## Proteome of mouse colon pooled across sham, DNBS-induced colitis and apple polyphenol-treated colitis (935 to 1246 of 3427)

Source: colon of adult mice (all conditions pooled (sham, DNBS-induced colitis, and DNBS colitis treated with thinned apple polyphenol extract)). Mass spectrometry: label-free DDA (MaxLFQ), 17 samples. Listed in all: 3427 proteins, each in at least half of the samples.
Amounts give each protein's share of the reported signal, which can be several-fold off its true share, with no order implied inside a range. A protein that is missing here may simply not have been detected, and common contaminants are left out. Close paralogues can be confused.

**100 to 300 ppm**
- Abracl [Q4KML4]
- Acsm3 [Q3UNX5]
- Adsl [P54822]
- Aimp1 [P31230]
- Ak3 [Q9WTP7]
- Aldh3a2 [P47740]
- Arf5 [P84084]
- Calm3/Calm2/Calm1 [P0DP28]
- Cluh [Q5SW19]
- Col4a2 [P08122]
- Cpne3 [Q8BT60]
- Cyb5b [Q9CQX2]
- Dctn2 [Q99KJ8]
- Dusp3 [Q9D7X3]
- Eif2s2 [Q99L45]
- Eif6 [O55135]
- Erap1 [Q9EQH2]
- Farsb [Q9WUA2]
- Flii [Q9JJ28]
- Gbp2 [Q9Z0E6]
- Hdgf [P51859]
- Hmgcl [P38060]
- Hnrnpa0 [Q9CX86]
- Hprt1 [P00493]
- Impa1 [O55023]
- Ipo7 [Q9EPL8]
- Itih1 [Q61702]
- Lims2 [Q91XD2]
- Mcam [Q8R2Y2]
- Mcu [Q3UMR5]
- Mtarc2 [Q922Q1]
- Nipsnap1 [O55125]
- Paics [Q9DCL9]
- Pdcd6 [P12815]
- Ppif [Q99KR7]
- Prph [G5E846]
- Rpl29 [P47915]
- Sord [Q64442]
- Tomm40 [Q9QYA2]
- Usp14 [Q9JMA1]

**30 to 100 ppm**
- Aacs [Q9D2R0]
- Abcd3 [P55096]
- Acad9 [Q8JZN5]
- Acot7 [Q91V12]
- Acox1 [Q9R0H0]
- Acss1 [Q99NB1]
- Actg2 [P63268]
- Add1 [Q9QYC0]
- Afg2a [Q3UMC0]
- Ahsa1 [Q8BK64]
- Aimp2 [Q8R010]
- Akr1c12 [Q9JLI0]
- Akr1c19 [G3X9Y6]
- Aldh16a1 [Q571I9]
- Aldh6a1 [Q9EQ20]
- Alyref [O08583]
- Ap2a1 [P17426]
- Apcs [P12246]
- Apex1 [P28352]
- Apmap [Q9D7N9]
- Apoa4 [P06728]
- Aprt [P08030]
- Arf6 [P62331]
- Asl [Q91YI0]
- Asns [Q61024]
- Atp5f1e [P56382]
- Atp5me [Q06185]
- Atp5mk [Q78IK2]
- B3galt5 [Q9JI67]
- B3gnt3 [Q5JCS9]
- B4galnt2 [Q09199]
- Blmh [Q8R016]
- Blvra [Q9CY64]
- Blvrb [Q923D2]
- Bpnt1 [Q9Z0S1]
- Bzw1 [Q9CQC6]
- C1galt1 [Q9JJ06]
- C1qbp [O35658]
- Cacybp [Q9CXW3]
- Capn13 [Q3UW68]
- Caprin1 [Q60865]
- Cavin2 [Q63918]
- Cavin3 [Q91VJ2]
- Cd38 [P56528]
- Cdc37 [Q61081]
- Ces1c [P23953]
- Ces2c [Q91WG0]
- Cfb [P04186]
- Chchd3 [Q9CRB9]
- Chd4 [Q6PDQ2]
- Chdh [Q8BJ64]
- Cisd1 [Q91WS0]
- Clint1 [Q99KN9]
- Cnbp [P53996]
- Cnpy2 [Q9QXT0]
- Col14a1 [Q80X19]
- Col4a1 [P02463]
- Cpt1a [P97742]
- Cryab [P23927]
- Cryl1 [Q99KP3]
- Csnk2a1 [Q60737]
- Ctsa [P16675]
- Ctsz [Q9WUU7]
- Cttn [Q60598]
- Cyb5a [P56395]
- Cyp2c55 [Q9D816]
- Cyrib [Q921M7]
- Dbnl [Q62418]
- Dbt [P53395]
- Ddx17 [Q501J6]
- Ddx6 [P54823]
- Dnaja1 [P63037]
- Dpt [Q9QZZ6]
- Dsg2 [O55111]
- Dync1i2 [O88487]
- Dynll2 [Q9D0M5]
- Eci1 [P42125]
- Ecpas [Q6PDI5]
- Efhd2 [Q9D8Y0]
- Eif3f [Q9DCH4]
- Eif3g [Q9Z1D1]
- Eif3m [Q99JX4]
- Eif5 [P59325]
- Eml2 [Q7TNG5]
- Erlin2 [Q8BFZ9]
- Erp29 [P57759]
- Esyt2 [Q3TZZ7]
- Etf1 [Q8BWY3]
- Etfdh [Q921G7]
- Fabp2 [P55050]
- Fam162a [Q9D6U8]
- Farsa [Q8C0C7]
- Fbln5 [Q9WVH9]
- Fth1 [P09528]
- Fus [P56959]
- G3bp2 [P97379]
- Galnt3 [P70419]
- Gatd3 [Q9D172]
- Gcc2 [Q8CHG3]
- Glrx [Q9QUH0]
- Glul [P15105]
- Gmps [Q3THK7]
- Gna11 [P21278]
- Golgb1 [E9PVZ8]
- Golph3l [Q8R088]
- Gorasp2 [Q99JX3]
- Gpd1 [P13707]
- Gpd1l [Q3ULJ0]
- Gss [P51855]
- Gstt1 [Q64471]
- H2-Ab1 [P06342]
- Hars1 [Q61035]
- Hdac1 [O09106]
- Hexb [P20060]
- Hibadh [Q99L13]
- Hid1 [Q8R1F6]
- Hmgcs1 [Q8JZK9]
- Hnrnph2 [P70333]
- Hp1bp3 [Q3TEA8]
- Hsd17b11 [Q9EQ06]
- Hsd17b4 [P51660]
- Hspb7 [P35385]
- Iars2 [Q8BIJ6]
- Ighg/Ighg2a [P01863]
- Ighm [P01872]
- Impdh2 [P24547]
- Isoc1 [Q91V64]
- Isyna1 [Q9JHU9]
- Itga7 [Q61738]
- Itpa [Q9D892]
- Lama2 [Q60675]
- Lasp1 [Q61792]
- Lgals3bp [Q07797]
- Man2a1 [P27046]
- Maob [Q8BW75]
- Mars1 [Q68FL6]
- Mat2a [Q3THS6]
- Mcts1 [Q9DB27]
- Me1 [P06801]
- Mif [P34884]
- Mmut [P16332]
- Mpi [Q924M7]
- Mrc1 [Q61830]
- Mthfd1l [Q3V3R1]
- Muc13 [P19467]
- Mydgf [Q9CPT4]
- Myof [Q69ZN7]
- Naga [Q9QWR8]
- Nap1l1 [P28656]
- Nap1l4 [Q78ZA7]
- Napa [Q9DB05]
- Nckap1 [P28660]
- Ndrg2 [Q9QYG0]
- Ndufa11 [Q9D8B4]
- Ndufa12 [Q7TMF3]
- Ndufa6 [Q9CQZ5]
- Ndufb10 [Q9DCS9]
- Ndufb4 [Q9CQC7]
- Ndufb9 [Q9CQJ8]
- Ndufs5 [Q99LY9]
- Ndufs7 [Q9DC70]
- Ndufv2 [Q9D6J6]
- Niban2 [Q8R1F1]
- Nipsnap2 [O55126]
- Nit2 [Q9JHW2]
- Nme1 [P15532]
- Nmt1 [O70310]
- Nop56 [Q9D6Z1]
- Nop58 [Q6DFW4]
- Nsfl1c [Q9CZ44]
- Nucb1 [Q02819]
- Numa1 [E9Q7G0]
- Nutf2 [P61971]
- Otub1 [Q7TQI3]
- Ig heavy chain V region AC38 205.12 (P06330)
- Pacsin2 [Q9WVE8]
- Pafah1b3 [Q61205]
- Pak2 [Q8CIN4]
- Parp1 [Q921K2]
- Pcmt1 [P23506]
- Pcyox1 [Q9CQF9]
- Pdcd4 [Q61823]
- Pdlim5 [Q8CI51]
- Pdxk [Q8K183]
- Pfas [Q5SUR0]
- Pgp [Q8CHP8]
- Pitpna [P53810]
- Plcb3 [P51432]
- Plin3 [Q9DBG5]
- Plxnb2 [B2RXS4]
- Pof1b [Q8K4L4]
- Pon3 [Q62087]
- Ppa2 [Q91VM9]
- Ppid [Q9CR16]
- Ppp1r12b [Q8BG95]
- Ppp1r12c [Q3UMT1]
- Ppp1r14a [Q91VC7]
- Ppp1r7 [Q3UM45]
- Prkar1a [Q9DBC7]
- Prkg1 [P0C605]
- Prmt1 [Q9JIF0]
- Prps1 [Q9D7G0]
- Prrc1 [Q3UPH1]
- Psmd14 [O35593]
- Psmd5 [Q8BJY1]
- Psmd7 [P26516]
- Ptma [P26350]
- Pura [P42669]
- Ester hydrolase C11orf54 homolog (Q91V76)
- Qdpr [Q8BVI4]
- Rab18 [P35293]
- Rab3d [P35276]
- Ranbp2 [Q9ERU9]
- Rap1a [P62835]
- Rbbp4 [Q60972]
- Rbmxl1 [Q91VM5]
- Rcc1 [Q8VE37]
- Rmdn1 [Q9DCV4]
- Rnpep [Q8VCT3]
- Rock2 [P70336]
- Rpl22l1 [Q9D7S7]
- Rpl36a [P83882]
- Rpl39 [P62892]
- Rplp1 [P47955]
- Rtn1 [Q8K0T0]
- Ruvbl1 [P60122]
- Samm50 [Q8BGH2]
- Scfd1 [Q8BRF7]
- Sdf2l1 [Q9ESP1]
- Sdhc [Q9CZB0]
- Sec22b [O08547]
- Sec23ip [Q6NZC7]
- Sec24c [G3X972]
- Serbp1 [Q9CY58]
- Sf3a1 [Q8K4Z5]
- Sfxn3 [Q91V61]
- Sh3bgrl [Q9JJU8]
- Shmt2 [Q9CZN7]
- Slc3a2 [P10852]
- Snrpd2 [P62317]
- Snrpn/Snrpb [P63163]
- Snx5 [Q9D8U8]
- Srm [Q64674]
- Srp72 [F8VQC1]
- Srsf2 [Q62093]
- Stat1 [P42225]
- Strap [Q9Z1Z2]
- Stt3b [Q3TDQ1]
- Sumo2 [P61957]
- Supt16h [Q920B9]
- Svil [E9Q3Z5]
- Tecr [Q9CY27]
- Tfg [Q9Z1A1]
- Tmed2 [Q9R0Q3]
- Tmed7 [D3YZZ5]
- Tmpo [Q61033]
- Tmt1a [Q8C6B0]
- Tnpo1 [Q8BFY9]
- Tpp2 [Q64514]
- Tpr [F6ZDS4]
- Ttc38 [A3KMP2]
- Ttr [P07309]
- Txndc17 [Q9CQM5]
- U2af2 [P26369]
- Uba2 [Q9Z1F9]
- Ubr4 [A2AN08]
- Uqcr10 [Q8R1I1]
- Uqcrq [Q9CQ69]
- Vapa [Q9WV55]
- Vwa8 [Q8CC88]
- Xpnpep1 [Q6P1B1]
- Zyx [Q62523]